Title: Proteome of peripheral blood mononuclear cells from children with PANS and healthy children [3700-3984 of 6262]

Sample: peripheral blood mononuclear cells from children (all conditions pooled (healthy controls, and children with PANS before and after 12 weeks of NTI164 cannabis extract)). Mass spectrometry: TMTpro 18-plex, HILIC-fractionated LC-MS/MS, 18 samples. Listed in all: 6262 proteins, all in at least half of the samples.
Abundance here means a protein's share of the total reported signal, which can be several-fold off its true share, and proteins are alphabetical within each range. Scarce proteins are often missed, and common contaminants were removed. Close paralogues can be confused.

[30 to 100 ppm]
* ABAT
* ABLIM3
* ABRAXAS1
* ADAP1
* AGA
* AGPAT3
* AGT
* AGTPBP1
* AGTRAP
* AIDA
* ALDH7A1
* ALG1
* ALG2
* ANAPC4
* ANAPC7
* ANKRD28
* AP1S2
* ARF4
* ARIH2
* ARPP19
* ARSA
* ATF7IP
* ATG2B
* ATG9A
* BAZ1A
* BDH2
* BNIP1
* BRD8
* BTN3A1
* C17orf75
* C2CD2L
* C2orf49
* CALCOCO2
* CANT1
* CARD9
* CARMIL2
* CASP7
* CD58
* CD93
* CDC16
* CDC23
* CDC27
* CDK9
* CDYL
* CENPV
* CFHR1/CFHR2
* CHD8
* CIB1
* CLEC11A
* CLPP
* CMTM6
* CNOT9
* COG5
* COMMD4
* COPS8
* COQ8A
* COQ9
* CR1
* CRACR2A
* CRBN
* CROCC
* CSNK2B
* CYB5A
* CYTH2
* DAGLB
* DAXX
* DENND10/DENND10P1
* DENND2C
* DGUOK
* DHODH
* DNAAF10
* DNAJA3
* DNAJC16
* DNASE1L1
* DRAP1
* DTNBP1
* DUSP22
* E2F4
* EDC3
* EPDR1
* EPX
* ERCC5
* EXOC3L2
* FAHD2A/FAHD2B
* FAM136A
* FAM162A
* FAM169A
* FAM3C
* FAM98A
* FCGR3A/FCGR3B
* FERMT2
* FHL2
* FKBP2
* FOXP1
* GNB1
* GNL2
* GNL3
* GOLGA7
* GTDC1
* GTF2E1
* GTF3C3
* GTF3C4
* HAAO
* hCG_2002594
* HEMGN
* HINT3
* HMCES
* HNRNPH2
* HSD17B8
* HTRA2
* IBA57
* IFT27
* IGHD
* IGHV4-38-2/IGHV4-30-4/IGHV4-61/…
* IGKV2-30/IGKV2-29/IGKV2D-26/…
* IL4I1
* INAFM2
* INTS4
* INTS8
* IPO11
* IPO4
* IRF2
* IRF5
* KAT6A
* KDM4B
* KIN
* LAMB1
* LMF2
* LPCAT1
* LPXN
* LRRC25
* LRRC8C
* LRRC8D
* LRSAM1
* LRWD1
* LSM12
* LSM14A
* LUZP1
* LZTFL1
* M6PR
* MAIP1
* MAP3K4
* MBD1
* MBLAC2
* MBOAT7
* MEAF6
* MEMO1
* MGAT2
* MICU2
* MIDEAS
* MIEN1
* MIX23
* MMAA
* MPHOSPH6
* MROH1
* MRPL19
* MRPL38
* MRPL4
* MRPL44
* MRPL48
* MRPL9
* MRPS23
* MRPS31
* MRPS35
* MRPS9
* MTHFD1L
* MTIF3
* MTMR3
* MTX1
* NAGA
* NARS2
* NAXD
* NCOA7
* NDUFA11
* NDUFB5
* NECTIN2
* NHSL2
* NIP7
* NLN
* NME3
* NR2C2
* NRF1
* NSMCE3
* ODF2
* OPHN1
* OPLAH
* ORAI1
* OSBPL11
* OTUD6B
* OTULINL
* PANK2
* PARP12
* PCBD2
* PEF1
* PFDN4
* PHACTR2
* PHKG2
* PIH1D1
* PIK3R6
* PLBD2
* PNPLA8
* POGLUT3
* POLR2G
* POLR2M/MYZAP
* POM121C/POM121B
* PON1
* PPAN
* PRG2
* PSAT1
* PSMB2
* PUDP
* RAB24
* RAB3D
* RAB43
* RB1
* RBKS
* RGS3
* RIOX1
* RMDN3
* RNASEH2C
* RPP30
* RPS28
* RSF1
* RTN2
* RUSF1
* S100P
* SCAF8
* SCAMP4
* SCO1
* SENP7
* SIAE
* SLC17A5
* SLC25A40
* SLC35A1
* SLC35A3
* SNAPIN
* SNF8
* SPAG7
* SPCS1
* SRBD1
* SSU72
* STK38L
* SUGP1
* SUMF2
* SURF6
* SYNJ2BP
* TACO1
* TBCC
* TBL2
* THNSL1
* THOC7
* TMEM9
* TMX4
* TPST2
* TRAC/TRA
* TRAM1
* TSC2
* TSPAN15
* TTC5
* TTC7B
* TTYH3
* TUT7
* TXNDC9
* TXNL4A
* TYK2
* UAP1L1
* UBQLN4
* UBR5
* UBR7
* UTP3
* UVRAG
* VAMP8
* VEGFC
* WDR3
* WDR70
* WDR75
* WDR77
* YEATS4
* ZC3HAV1L
* ZNF148
* ZNF276
* ZNF346
* ZNF706
* ZNF800
* ZNFX1